# Tfap2a – Transcription factor AP-2-alpha in Mus musculus [P34056]

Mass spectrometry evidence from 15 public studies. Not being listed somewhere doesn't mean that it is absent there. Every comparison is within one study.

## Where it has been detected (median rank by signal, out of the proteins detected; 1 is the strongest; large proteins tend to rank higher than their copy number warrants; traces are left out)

- blastocyst; no. 2000 of 4300 (2 studies, 1900 to 2000)
- gonadal white adipocytes; no. 3300 of 7600 (1 study)
- B16-F10 cells; no. 3500 of 7400 (1 study)
- posterior presomitic mesoderm; no. 4100 of 7800 (1 study)
- CD8+ T cells; no. 4200 of 7700 (1 study)
- somites; no. 4500 of 7800 (1 study)
- E0771 cells; no. 4000 of 6000 (1 study)
- anterior presomitic mesoderm; no. 4500 of 7800 (1 study)
- LM3 cells; no. 3900 of 5800 (1 study)
- ML-1 cells; no. 4700 of 7000 (1 study)
- retina; no. 4900 of 7300 (3 studies, 2500 to 5000)

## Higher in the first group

- blastocyst vs full-grown oocyte — blastocysts from C57BL/6J female x PWK/PhJ male mice, cultured in vitro from 8-cell embryos vs full-grown oocytes of C57BL/6J female mice — quantified only in Blastocyst (n=2)

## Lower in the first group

- Ctu1 knockout vs control, both DMSO — mouse EPP2 pancreatic cancer cells with doxycycline-induced Cas9 — 1.6x (n=5)
- Elp3 knockout vs control, both DMSO — mouse EPP2 pancreatic cancer cells with doxycycline-induced Cas9 — 1.8x (n=5)
- Ctu1 knockout vs control, both with 50 nM rapamycin — mouse EPP2 pancreatic cancer cells with doxycycline-induced Cas9 — 2.2x (n=5)
- Elp3 knockout vs control, both with 50 nM rapamycin — mouse EPP2 pancreatic cancer cells with doxycycline-induced Cas9 — 1.5x (n=5)
- 50 nM rapamycin (40 h) vs DMSO in Ctu1 knockout cells — mouse EPP2 pancreatic cancer cells with doxycycline-induced Cas9 — 1.7x (n=5)
- APP NL-G-F knock-in vs wild type, 12 months old — CD11b-positive microglia isolated from cerebrum of mice — 1.5x (n=3)
- imiquimod with vehicle gel vs vehicle gel only — back skin of adult mice — 1.7x (n=6)